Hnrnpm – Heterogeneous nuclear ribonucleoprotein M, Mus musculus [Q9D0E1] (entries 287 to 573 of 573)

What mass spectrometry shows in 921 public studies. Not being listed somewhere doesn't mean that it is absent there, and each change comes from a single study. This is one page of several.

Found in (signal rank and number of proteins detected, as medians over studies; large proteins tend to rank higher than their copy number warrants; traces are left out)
- heart  rank 600 of 3600 (33 studies, middle half 380 to 910)
- hippocampus  rank 660 of 4200 (44 studies, middle half 470 to 910)
- liver  rank 680 of 4500 (96 studies, middle half 510 to 870)
- subcutaneous adipose tissue  rank 810 of 6200 (2 studies, 530 to 1100)
- pancreas  rank 870 of 7000 (3 studies, 810 to 1000)
- bone marrow-derived macrophages (Mus musculus with Mycobacterium avium)  rank 490 of 2100 (1 study)
- right ventricle  rank 740 of 4800 (4 studies, 630 to 1300)
- heart left ventricle  rank 580 of 2900 (7 studies, 200 to 880)
- Purkinje cells  rank 560 of 2600 (1 study)
- 8-cell embryo  rank 710 of 3900 (2 studies, 550 to 870)
- aorta  rank 600 of 2800 (6 studies, 390 to 1000)
- morula  rank 570 of 2400 (4 studies, 440 to 730)
- cortico-hippocampal neurons  rank 730 of 3800 (1 study)
- sciatic nerve  rank 880 of 5500 (6 studies, 380 to 1400)
- left ventricle  rank 830 of 4700 (6 studies, 480 to 1400)
- kidney cortex  rank 500 of 1700 (2 studies, 300 to 710)
- corpus callosum  rank 870 of 5100 (2 studies, 820 to 920)
- bone marrow-derived dendritic cells (Mus musculus with Murine coronavirus)  rank 620 of 2600 (1 study)
- liver-recruited macrophages  rank 840 of 4600 (1 study)
- suprachiasmatic nucleus  rank 480 of 1500 (1 study)
- dentate gyrus  rank 770 of 3800 (2 studies, 330 to 1200)
- midbrain  rank 900 of 5100 (1 study)
- seminal vesicle  rank 300 of 560 (1 study)
- J774A.1 cells (Mus musculus with Mycobacterium smegmatis)  rank 270 of 430 (1 study)
- soleus muscle  rank 830 of 4200 (7 studies, 440 to 1300)
- brainstem  rank 910 of 5000 (2 studies, 520 to 1300)
- embryo  rank 970 of 5400 (2 studies, 45 to 1900)
- cornea  rank 420 of 1000 (2 studies, 390 to 460)
- cardiomyocytes  rank 840 of 3900 (2 studies, 570 to 1100)
- brown adipose tissue  rank 830 of 3800 (12 studies, middle half 760 to 980)
- synovial fluid  rank 600 of 2000 (1 study)
- cortex  rank 790 of 3400 (4 studies, 450 to 2400)
- spinal cord  rank 830 of 3300 (6 studies, 420 to 1400)
- extensor digitorum longus muscle  rank 860 of 3400 (2 studies, 780 to 940)
- tendon  rank 810 of 3000 (2 studies, 760 to 870)
- middle cerebral artery  rank 500 of 1100 (1 study)
- full-grown oocytes  rank 970 of 3800 (2 studies, 840 to 1100)
- muscle-tendon junction  rank 920 of 3400 (1 study)
- flexor digitorum brevis muscle  rank 640 of 1700 (1 study)
- superior mesenteric artery  rank 780 of 2400 (1 study)
- lacrimal gland  rank 620 of 1500 (1 study)
- motor cortex  rank 750 of 2100 (1 study)
- hypothalamus  rank 1000 of 3900 (9 studies, middle half 620 to 1300)
- heart infarct border zone  rank 890 of 2900 (1 study)
- triceps brachii muscle  rank 740 of 2000 (1 study)
- skeletal muscle  rank 950 of 3300 (15 studies, middle half 580 to 1200)
- tear fluid  rank 610 of 1300 (2 studies, 220 to 990)
- small mesenteric artery  rank 560 of 1100 (1 study)
- hippocampal slice culture  rank 710 of 1800 (1 study)
- cerebral microvessels  rank 840 of 2300 (1 study)
- oocytes  rank 1000 of 3600 (5 studies, 180 to 1400)
- sperm  rank 1100 of 4200 (3 studies, 440 to 1200)
- tibialis anterior muscle  rank 880 of 2400 (2 studies, 780 to 970)
- cornea (Mus musculus with Homo sapiens)  rank 530 of 830 (1 study)
- ventral tegmental area  rank 1100 of 3200 (1 study)
- quadriceps muscle  rank 1100 of 3100 (3 studies, 1000 to 1900)
- renal proximal tubule cells  rank 910 of 2000 (1 study)
- ear dermis  rank 900 of 2000 (1 study)
- late 1-cell embryo  rank 1500 of 5200 (2 studies, 1300 to 1600)
- nucleus accumbens  rank 840 of 1700 (4 studies, 570 to 1400)
- medial prefrontal cortex  rank 1000 of 2400 (1 study)
- late 2-cell embryo  rank 1500 of 5200 (2 studies, 1300 to 1700)
- caudate putamen  rank 800 of 1500 (1 study)
- gastrocnemius muscle  rank 1200 of 3400 (5 studies, 960 to 1700)
- C2C12 myoblasts  rank 880 of 1700 (1 study)
- medial forebrain bundle  rank 820 of 1500 (1 study)
- back skin dermis  rank 940 of 1900 (1 study)
- MII oocytes  rank 1600 of 5200 (2 studies, 1500 to 1600)
- ventral mesencephalon  rank 850 of 1500 (1 study)
- blood plasma  rank 940 of 1700 (2 studies, 240 to 1600)
- saliva  rank 1200 of 2700 (1 study)
- lens fiber cells  rank 1200 of 2300 (1 study)
- peripheral nerve  rank 1400 of 2900 (1 study)
- cecal contents (microbial community with Mus musculus)  rank 1100 of 1800 (1 study)
- cerebrospinal fluid  rank 1300 of 2200 (1 study)
- oocytes and preimplantation embryos  rank 1600 of 2600 (1 study)
- pancreatic ductal adenocarcinoma xenograft (Homo sapiens with Mus musculus)  rank 1900 of 2800 (1 study)
- hippocampal graft (Homo sapiens with Mus musculus)  rank 4300 of 7600 (1 study)

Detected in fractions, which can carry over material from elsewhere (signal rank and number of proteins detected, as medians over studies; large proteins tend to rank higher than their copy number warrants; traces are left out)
- testis, 80S ribosomes  rank 2 of 1400 (1 study)
- liver, nucleus  rank 3 of 2800 (1 study)
- iKras PDAC cells, RNA-bound proteins (OOPS interface)  rank 4 of 2200 (1 study)
- liver, pericentric heterochromatin  rank 5 of 2100 (1 study)
- C2C12 cells, nucleus  rank 11 of 5800 (1 study)
- brain, pericentric heterochromatin  rank 8 of 2800 (1 study)
- early differentiated embryonic stem cells, chromatin  rank 14 of 4200 (1 study)
- pluripotent stem cells, chromatin  rank 19 of 5600 (1 study)
- embryonic stem cells, chromatin  rank 20 of 3400 (6 studies, 11 to 45)
- brain, nucleus  rank 14 of 1600 (2 studies, 5 to 23)
- epiblast stem cells, chromatin  rank 24 of 4000 (1 study)
- pancreas, soluble fraction  rank 34 of 4000 (1 study)
- pachytene/diplotene/diakinesis spermatocytes, chromatin  rank 26 of 2000 (1 study)
- retina outer nuclear layer, outer nuclear layer  rank 33 of 3200 (1 study)
- iKras PDAC cells, OOPS organic phase  rank 38 of 2600 (1 study)
- bone marrow-derived dendritic cells, phagosomes  rank 37 of 2300 (1 study)
- leptotene/zygotene spermatocytes, chromatin  rank 33 of 1700 (1 study)
- embryonic stem cells, nucleus  rank 68 of 4200 (3 studies, 19 to 270)
- E0771 LM2 cells, plasma membrane  rank 68 of 3300 (1 study)
- hepatic stellate cells, membranes  rank 77 of 3900 (1 study)
- neocortex, polysomes  rank 56 of 2000 (1 study)
- embryonic stem cells, nuclear extract  rank 79 of 3200 (2 studies, 37 to 120)
- liver, extracellular matrix  rank 74 of 2800 (1 study)
- forebrain excitatory neurons, nucleus  rank 66 of 2100 (1 study)
- bone marrow, membranes  rank 130 of 8500 (1 study)
- embryonic fibroblasts, chromatin gradient fraction 2  rank 76 of 1900 (1 study)
- brain, RNA-bound proteins (XRNAX)  rank 51 of 670 (1 study)
- retina, membranes  rank 110 of 2600 (2 studies, 100 to 110)
- embryonic stem cells, mitotic chromosomes  rank 120 of 3100 (1 study)
- macrophages, ribosomes  rank 85 of 1400 (1 study)
- J774 macrophages, light membranes  rank 130 of 3100 (1 study)
- spleen, integral membranes  rank 110 of 2200 (1 study)
- RAW264.7 cells, phagosomes  rank 130 of 2800 (1 study)
- embryonic fibroblasts, chromatin gradient fraction 4  rank 110 of 1900 (1 study)
- mesothelial cells, membranes  rank 190 of 6000 (1 study)
- primary hepatocytes, insoluble fraction  rank 120 of 2200 (1 study)
- prostate dorsolateral lobe, extracellular matrix  rank 92 of 1200 (1 study)
- neocortex, 80S ribosomes  rank 130 of 2200 (1 study)
- embryonic fibroblasts, chromatin gradient fraction 3  rank 89 of 990 (1 study)
- stem cells, chromatin  rank 190 of 4300 (1 study)
- Neuro-2a cells, insoluble fraction  rank 94 of 800 (1 study)
- frontal cortex, synaptosomes  rank 180 of 3000 (1 study)
- retina photoreceptor segments, photoreceptor segments  rank 190 of 3000 (1 study)
- small intestinal epithelial cells, membranes  rank 290 of 6400 (1 study)
- bone marrow-derived macrophages, phagosomes  rank 180 of 2100 (1 study)
- induced regulatory T cells, cell surface  rank 190 of 2400 (1 study)
- embryonic stem cells, ribosome pellet  rank 110 of 730 (1 study)
- Matrigel, extracellular matrix  rank 87 of 460 (1 study)
- bone marrow neutrophils, neutrophil extracellular traps  rank 280 of 4600 (1 study)
- B16-F10 cells, protein aggregates  rank 160 of 1400 (1 study)
- embryonic stem cells, cytosol  rank 250 of 3300 (1 study)
- heart, decellularized extracellular matrix  rank 220 of 2600 (1 study)
- liver, post-nuclear supernatant  rank 270 of 3800 (1 study)
- pancreas, extracellular matrix-enriched fraction  rank 160 of 1200 (1 study)
- cerebral cortex, synaptoneurosomes  rank 420 of 8600 (1 study)
- spinal cord, insoluble fraction  rank 290 of 3800 (1 study)
- splenic dendritic cells, intracellular compartment  rank 180 of 1500 (1 study)
- C2C12 cells, cytoplasm  rank 400 of 6900 (1 study)
- splenic dendritic cells, plasma membrane  rank 180 of 1400 (1 study)
- brown adipose tissue, mitochondria  rank 320 of 4300 (1 study)
- GT1-7 cells, mitochondria  rank 300 of 3400 (1 study)
- embryonic stem cells, ribosome-associated proteins  rank 150 of 730 (1 study)
- T-cell blasts, exosomes  rank 310 of 3100 (1 study)
- embryonic tissues, ribosomes  rank 130 of 570 (1 study)
- brain, myelin  rank 220 of 1600 (1 study)
- heart left ventricle, soluble fraction  rank 350 of 3800 (1 study)
- liver, nuclear extract  rank 460 of 6500 (1 study)
- bone marrow, cytoplasm  rank 520 of 7300 (1 study)
- lung, nuclear extract  rank 540 of 7400 (1 study)
- bone marrow neutrophils, neutrophil extracellular traps (Mus musculus with SFTS virus)  rank 410 of 4200 (1 study)
- blood plasma, extracellular vesicles  rank 250 of 1500 (1 study)
- heart, membranes  rank 480 of 4900 (1 study)
- dermal microvascular endothelial cells, extracellular vesicles  rank 400 of 3300 (1 study)
- kidney, nuclear extract  rank 620 of 7200 (1 study)
- cortical neuron soma, soma  rank 560 of 5800 (1 study)
- cytotoxic T cells, extracellular vesicles  rank 330 of 1500 (1 study)
- MH-S cells, extracellular vesicles  rank 570 of 4300 (1 study)
- small intestinal epithelial cells, cytosol  rank 620 of 4900 (1 study)
- intestinal organoids, mitochondria  rank 500 of 2700 (1 study)
- dental epithelium, nucleus  rank 460 of 2000 (1 study)
- lung, extracellular vesicles  rank 630 of 3600 (1 study)
- lung, soluble fraction  rank 490 of 1900 (1 study)
- brain microvessels, microvascular fragments  rank 1100 of 9100 (1 study)
- gastrocnemius muscle, soluble fraction  rank 780 of 4300 (1 study)
- GT1-7 cells, light organelle pellet  rank 700 of 3500 (1 study)
- lung, insoluble fraction  rank 530 of 2000 (1 study)
- brown adipocytes, mitochondria  rank 710 of 3200 (1 study)
- hepatic stellate cells, cytosol  rank 700 of 3100 (1 study)
- urinary bladder, integral membranes  rank 550 of 1800 (1 study)
- cortical neurons, membranes  rank 590 of 2100 (1 study)
- cerebral cortex, synaptosomes  rank 640 of 2500 (2 studies, 12 to 1300)
- brain, membranes  rank 780 of 3700 (2 studies, 520 to 1000)
- mesothelial cells, cytosol  rank 850 of 4200 (1 study)
- primary hepatocytes, culture medium  rank 730 of 2900 (1 study)
- cerebellum, synaptic membranes  rank 770 of 3000 (1 study)
- cortical cultures, culture medium (Mus musculus with Human alphaherpesvirus 1)  rank 720 of 2600 (1 study)
- hippocampus, synaptic membranes  rank 780 of 2900 (1 study)
- cancer-associated fibroblasts, culture medium  rank 850 of 3400 (1 study)
- tail tendon, soluble fraction  rank 750 of 2600 (1 study)
- prefrontal cortex, synaptic membranes  rank 830 of 3100 (1 study)
- gonadal white adipocytes, culture medium  rank 1300 of 6900 (1 study)
- liver, cytoplasm  rank 1300 of 6600 (1 study)
- T-cell blasts, T-cell immunological synaptosomes  rank 950 of 3300 (1 study)
- brain, synaptoneurosomes  rank 1100 of 4300 (1 study)
- inferior colliculus, synaptosome-enriched P2 fraction  rank 1200 of 4700 (1 study)
- liver, membranes  rank 1000 of 3500 (1 study)
- hippocampus, synaptosomes  rank 1300 of 4800 (3 studies, 500 to 2300)
- hippocampus, cytosol  rank 2000 of 7800 (1 study)
- striatum, synaptosomes  rank 2200 of 7800 (1 study)
- cerebral cortex, cytosol  rank 2200 of 8200 (1 study)

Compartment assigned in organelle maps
- nucleus  liver, RAW264.7 cells
- nucleus, non-chromatin  E14TG2a cells

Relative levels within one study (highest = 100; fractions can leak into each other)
- blastocyst 100, morula 23
- glomerular endothelial cells 100, mesangial cells 70, podocytes 47
- spleen 100, cerebellum 52, lung 38, skeletal muscle 38, down to heart 26
- intestinal villus 100, intestinal crypt (Paneth cell-enriched) 92, intestinal smooth muscle 48
- spleen 100, thymus 81, lung 9, kidney 1
- blastocyst 100, morula 43, 8-cell embryo 33, 4-cell embryo 15, down to MII oocytes 10
- microglia 100, cultured microglia 25, BV-2 cells 21
- spleen 100, large intestine 80, bone marrow 80, lung 69, down to skeletal muscle 27
- paw skin 100, dorsal root ganglion 68, dorsal spinal cord 49, sciatic nerve 35
- fractions of neural stem cells: nucleus 100, whole 31, cytosol 11
- fractions of 4T1 cells: large extracellular vesicles 100, blebbisomes 98, small extracellular vesicles 83, 2800 g pellet 42, down to motile vesicles 13

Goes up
- mouse oocytes and preimplantation embryos; 8-cell embryo vs 4-cell embryo: 2.1× (n=3)
- blastocysts from C57BL/6J female x PWK/PhJ male mice, cultured in vitro from 8-cell embryos vs full-grown oocytes of C57BL/6J female mice; blastocyst vs full-grown oocyte: 8.3× (n=2)
- decellularized extracellular matrix of colon from mice; DSS colitis day 80 vs healthy: 1.6× (n=5)
- mouse embryonic fibroblasts and early iPSC colonies during reprogramming with Yamanaka factors; CYLD-deficient vs wild-type, day 4 of reprogramming: 1.6× (n=3)
- epididymal visceral white adipose tissue of mice; 8 weeks high-fat diet vs 8 weeks regular chow: 1.9× (n=5)
- epididymal visceral white adipose tissue of mice; 4 weeks high-fat diet then 4 weeks chow vs 8 weeks regular chow: 1.8× (n=5)
- mouse embryonic stem cell-derived gastruloids; 72 h vs 0 h: 1.6× (n=3)
- mouse embryonic stem cell-derived gastruloids; 96 h vs 0 h: 1.6× (n=3)
- mouse embryonic stem cell-derived gastruloids; 120 h vs 0 h: 1.6× (n=3)
- kidney of adult mice; unilateral ureteral obstruction vs sham operation: 2× (n=5)
- extracted fraction of kidneys from mice; Pkd1nl/nl vs wild type: 2.1× (n=4)
- mitochondria isolated from liver of adult C3H/HeJ mice; DEN-induced tumor vs saline-treated liver: 5.3× (n=8)
- mitochondria isolated from liver of adult C3H/HeJ mice; DEN-induced tumor vs nontumor tissue of DEN-treated mice: 3.8× (n=9)
- liver of LAP-tTA/tetO-MYC mice; MYC-driven hepatocellular carcinoma (MYC on) vs normal liver (MYC off): 2.9× (n=9)
- oocyte-like cells (mini-oocytes) induced in culture from mouse embryonic stem cells vs fully grown oocytes collected from ovaries of mice; 4F mini-oocytes (day 21) vs in vivo fully grown oocytes: 5.2× (n=3)
- oocyte-like cells (mini-oocytes) induced in culture from mouse embryonic stem cells vs fully grown oocytes collected from ovaries of mice; 8F mini-oocytes (day 21) vs in vivo fully grown oocytes: 4.4× (n=3)
- mouse oocytes and pre-implantation embryos, zona pellucida removed; morula vs 8-cell embryo: quantified only in Morula (n=2)
- primary hepatocytes isolated from liver of adult male C57BL/6NTac mice and 2D-cultured vs liver of adult male C57BL/6NTac mice; 24 h 2D culture of primary hepatocytes vs whole liver: 2.4× (n=8)
- right ventricle of mice; Pkp2 conditional knockout vs control: 1.5× (n=5)
- superior mesenteric artery of 14-week-old mice; smooth muscle-specific LRP1 knockout vs wild type: 1.8× (n=4)

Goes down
- conditioned medium of lethally irradiated mouse 3T3-J2 fibroblast feeder cells; low-quality vs standard-quality feeder layer, medium at 6 h: 5.6× (n=3)
- conditioned medium of lethally irradiated mouse 3T3-J2 fibroblast feeder cells; low-quality vs standard-quality feeder layer, medium at 16 h: 3.2× (n=3)
- primary B cells from mouse lymph nodes, activated in culture; LPS + IL-4 stimulation vs naive: 1.5× (n=3)
- B cells purified from lymph nodes of adult C57BL/6 mice; anti-IgM (40 h) vs naive: 1.5× (n=3)
- membrane fraction of bone marrow cells from INR leukemic mice co-cultured with bone marrow endothelial cells; Compound 27 Elovl1 inhibitor (7 days) vs vehicle: 2.1× (n=3)
- brain of C57BL/6J mice; 4 weeks vs 1 week of age: 1.7× (n=9)
- EpCAM+ colonic epithelial cells sorted from distal colon of C57BL/6 mice; CRM12 C. rodentium-attached cells (6 dpi) vs uninfected: 1.3× (n=3)
- ribosome-associated proteins enriched by RAPIDASH from mouse E14 embryonic stem cells vs ribosome-containing sucrose cushion pellet from mouse E14 embryonic stem cells; RAPIDASH eluate vs sucrose cushion pellet: 1.3× (n=3)
- inguinal white adipose tissue of adult male C57BL/6J mice; high-fat diet-induced obesity vs chow-fed control: 1.6× (n=5)
- kidney of C57BL/6J mice; 4 weeks vs 1 week of age: 2.3× (n=10)
- whole lenses of postnatal day 1 C57BL/6J mice vs whole lenses of embryonic day 15.5 C57BL/6J mice; postnatal day 1 vs embryonic day 15.5, wild type: 1.3× (n=3)
- cultured primary mouse mast cells; IgE and IL-4 vs untreated: 1.5× (n=4)
- oocytes isolated from mouse ovaries; postnatal day 15 vs day 10: 2.4× (n=6)
- oocytes isolated from mouse ovaries; postnatal day 21 vs day 15: 1.7× (n=6)
- microvesicles isolated from culture medium of mouse RAW 264.7 macrophages; Mycobacterium abscessus infection vs uninfected: 1.5× (n=3)

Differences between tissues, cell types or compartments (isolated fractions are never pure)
- extracellular vesicles from mouse 4T1 breast cancer cells; MoVes vs small EVs: 5.4× lower (n=3)
- extracellular vesicles from mouse 4T1 breast cancer cells; MoVes vs large EVs: 8.3× lower (n=3)
- Mus musculus; brain capillary fraction vs whole brain lysate: 2× higher (n=4)
- Mus musculus; isolated brain endothelial cells vs full brain tissue: 2.5× higher (n=4)
- Mus musculus; cerebellum vs frontal cortex: 1.6× higher (n=8)
- Mus musculus; dentate gyrus granule cells vs CA pyramidal cells: 2.1× higher (n=2)
- laser-capture microdissected regions of mouse small intestine; crypt region (Paneth cell-enriched) vs smooth muscle: 1.8× higher (n=3)
- Mus musculus; lung vs kidney: 8.1× higher (n=3)
- Mus musculus membranes; lung vs liver: 4.7× higher (n=3)
- Mus musculus nuclear extract; lung vs liver, ZT7: 1.8× lower (n=3)
- mouse neural stem cells; nucleus vs whole cell input: 3.2× higher (n=4)
- mouse neural stem cells; nucleus vs cytosol: 9.2× higher (n=4)
- Mus musculus; podocytes vs endothelial cells: 2× lower (n=5)
- Mus musculus; outer nuclear layer vs photoreceptor segments, in control mice: 5.7× higher (n=6)
- Mus musculus T-cell blasts; TIS vs parental cell lysate: 9.7× lower (n=3)
- Mus musculus T-cell blasts; exosomes vs parental cell lysate: 3.3× lower (n=3)
- Mus musculus; telencephalon vs cerebellum: 1.5× lower (n=4)

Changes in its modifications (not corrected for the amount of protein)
- S135 phosphorylation (Q9D0E1): mouse Ba/F3 pro-B cells expressing JAK2; ruxolitinib and EPO vs EPO alone, wild-type JAK2: 3.5× lower (n=4)
- S396 phosphorylation (Q9D0E1): mouse Ba/F3 pro-B cells expressing JAK2; JAK2 V617F vs wild-type JAK2, both untreated: quantified only in WT untreated (n=4)
- S396 phosphorylation (Q9D0E1): mouse embryonic stem cells grown in SILAC medium; cisplatin (5 µM, 4 h) vs untreated: 2.5× lower (n=6)
- S431 phosphorylation (Q9D0E1): mouse 3T3-L1 adipocytes differentiated in culture; antimycin A vs untreated, both insulin-stimulated: 2.5× higher (n=4)
- S431 phosphorylation (Q9D0E1): mouse 3T3-L1 adipocytes differentiated in culture; antimycin A vs untreated, both unstimulated: 2.3× higher (n=4)
- S431 phosphorylation (Q9D0E1): mouse Ba/F3 cells expressing FLT3-ITD with the insertion in the juxtamembrane domain; quizartinib (24 h) vs untreated: 2.9× higher (n=4)
- S445 phosphorylation (Q9D0E1): cultured hippocampal neurons from mouse embryos (DIV21); high KCl (56 mM, 5 min) vs low KCl (5.6 mM, 5 min): 1.7× higher (n=4)
- S451 phosphorylation (Q9D0E1): hippocampus of 4-week-old mice; TrkC D240A;D242A knock-in vs wild type: 1.4× lower (n=4)
- S452 phosphorylation (Q9D0E1): mouse 3T3-L1 adipocytes differentiated in culture; antimycin A vs untreated, both insulin-stimulated: 2.3× lower (n=4)
- S452 phosphorylation (Q9D0E1): cultured hippocampal neurons from mouse embryos (DIV21); high KCl (56 mM, 5 min) vs low KCl (5.6 mM, 5 min): 1.7× higher (n=4)
- S452 phosphorylation (Q9D0E1): mouse NIH3T3 cell clones stably expressing human Erk1; day 3 vs day 1 after plating, Erk1 R84S: 2.2× higher (n=3)
- S467 phosphorylation (Q9D0E1): ULK1/ULK2 double knockout mouse embryonic fibroblasts; human ULK1 re-expression vs vector control, both starved in HBSS: 4.7× higher (n=5)
- S480 phosphorylation (Q9D0E1): mouse 3T3-L1 adipocytes differentiated in culture; antimycin A vs untreated, both insulin-stimulated: 3× higher (n=4)
- S480 phosphorylation (Q9D0E1): mouse 3T3-L1 adipocytes differentiated in culture; antimycin A vs untreated, both unstimulated: 2.6× higher (n=4)
- S480 phosphorylation (Q9D0E1): cultured hippocampal neurons from mouse embryos (DIV21); high KCl (56 mM, 5 min) vs low KCl (5.6 mM, 5 min): 2.3× higher (n=4)
- S480 phosphorylation (Q9D0E1): quiescent primary lung fibroblasts from mice, grown to confluence in culture; 32 °C vs 37 °C, both in 350 mOsm/l medium: 2.9× lower (n=2)
- S512 phosphorylation (Q9D0E1): cultured hippocampal neurons from mouse embryos (DIV21); high KCl (56 mM, 5 min) vs low KCl (5.6 mM, 5 min): 1.9× higher (n=4)
- S512 phosphorylation (Q9D0E1): quiescent primary lung fibroblasts from mice, grown to confluence in culture; 32 °C vs 37 °C, both in 350 mOsm/l medium: 2.2× lower (n=2)
- S527 phosphorylation (Q9D0E1): cultured hippocampal neurons from mouse embryos (DIV21); high KCl (56 mM, 5 min) vs low KCl (5.6 mM, 5 min): 2.1× higher (n=4)
- S527 phosphorylation (Q9D0E1): mouse NIH3T3 cell clones stably expressing human Erk1; day 3 vs day 1 after plating, Erk1 R84H: 5.9× lower (n=3)
- S574 phosphorylation (Q9D0E1): mouse Ba/F3 pro-B cells expressing JAK2; JAK2 V617F vs wild-type JAK2, both untreated: quantified only in WT untreated (n=4)
- S574 phosphorylation (Q9D0E1): mouse Ba/F3 pro-B cells expressing JAK2; ruxolitinib and EPO vs EPO alone, wild-type JAK2: 2× lower (n=4)
- S574 phosphorylation (Q9D0E1): mouse Ba/F3 cells expressing FLT3-ITD with the insertion in the juxtamembrane domain; quizartinib (24 h) vs untreated: 2× higher (n=4)
- S574 phosphorylation (Q9D0E1): Erk1-knockout, Erk2-null mouse embryonic stem cells expressing analogue-sensitive Erk2 Q103A and inducible cRAF-ErT2; 4OHT induction of cRAF-ErT2 (2 h) vs non-induced, both with DMSO: 1.6× lower (n=3)
- S574 phosphorylation (Q9D0E1): cultured hippocampal neurons from mouse embryos (DIV21); high KCl (56 mM, 5 min) vs low KCl (5.6 mM, 5 min): 1.5× higher (n=4)
- S617 phosphorylation (Q9D0E1): mouse 3T3-L1 adipocytes differentiated in culture; antimycin A vs untreated, both insulin-stimulated: 2.4× lower (n=4)
- S617 phosphorylation (Q9D0E1): mouse 3T3-L1 adipocytes differentiated in culture; TNF vs untreated, both unstimulated: 1.7× lower (n=4)
- S617 phosphorylation (Q9D0E1): mouse 3T3-L1 adipocytes differentiated in culture; antimycin A vs untreated, both unstimulated: 2.9× lower (n=4)
- S617 phosphorylation (Q9D0E1): cultured hippocampal neurons from mouse embryos (DIV21); high KCl (56 mM, 5 min) vs low KCl (5.6 mM, 5 min): 1.7× higher (n=4)
- S617 phosphorylation (Q9D0E1): mouse NIH3T3 cell clones stably expressing human Erk1; day 3 vs day 1 after plating, Erk1 R84H: 2.8× lower (n=3)
- S617 phosphorylation (Q9D0E1): mouse NIH3T3 cell clones stably expressing human Erk1; BVD-523 vs no inhibitor, Erk1 R84S, day 3: 3.2× lower (n=3)
- S632 phosphorylation (Q9D0E1): mouse 3T3-L1 adipocytes differentiated in culture; insulin (100 nM, 10 min) vs no insulin, in control cells: 2.3× higher (n=6)
- S636 phosphorylation (Q9D0E1): ULK1/ULK2 double knockout mouse embryonic fibroblasts; HBSS starvation (1 h) vs fed DMEM, in ULK1-re-expressing cells: 1.7× lower (n=5)
- Y63 phosphotyrosine (Q9D0E1): mouse NMuMG mammary epithelial cells stably expressing the indicated construct; Fgfr2 lacking exon 18 vs full-length Fgfr2: 1.8× lower (n=3)